Probable hypoxanthine oxidase XdhD (xdhD), Escherichia coli [Q46814]

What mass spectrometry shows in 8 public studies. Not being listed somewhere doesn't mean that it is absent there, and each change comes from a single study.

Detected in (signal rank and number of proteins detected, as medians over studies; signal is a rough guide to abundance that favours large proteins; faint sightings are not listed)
- biofilm  no. 620 of 1800 (1 study)

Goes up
- Escherichia coli clinical strain MS14387 cells | human serum vs RPMI medium, 2 h | 2.7-fold (n=6)
- Escherichia coli ATCC 25922 cells grown in LB to early stationary phase | corramycin (0.125x MIC) vs DMSO | 1.7-fold (n=4)

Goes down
- Escherichia coli W3110 Δrha cells carrying a rhamnose-inducible expression vector, grown in LB | periplasmic hGH production (DsbA signal peptide) vs empty vector | 1.8-fold (n=3)
- Escherichia coli W3110 Δrha cells carrying a rhamnose-inducible expression vector, grown in LB | periplasmic hGH production (Hbp signal peptide) vs empty vector | 2.9-fold (n=3)
- Escherichia coli W3110 Δrha cells carrying a rhamnose-inducible expression vector, grown in LB | periplasmic hGH production (PhoA signal peptide) vs empty vector | 1.7-fold (n=3)
- Escherichia coli K-12 MG1655 cultures | lon E240K suppressor vs rnpA49 parent, both at 30 C | 4.5-fold (n=2)
- Escherichia coli K-12 MG1655 cultures | lon E240K suppressor vs rnpA49 parent, both at 40 C | 2.7-fold (n=2)
- Escherichia coli K-12 MG1655 cultures | 5x rnpA49 amplification vs rnpA49 parent, both at 30 C | 1.4-fold (n=2)
- Escherichia coli BLR(DE3) cells grown in Luria Bertani broth | stationary phase (22 h) vs exponential phase (3 h) | 14-fold (n=5)
- Escherichia coli BW25113 cells grown in Mueller Hinton broth, stationary phase | tolC ybjP double deletion vs wild type, stationary phase | 4.4-fold (n=3)
- Escherichia coli K-12 MG1655 cells in late stationary phase LB culture | tsp deletion vs wild type | 3.2-fold (n=3)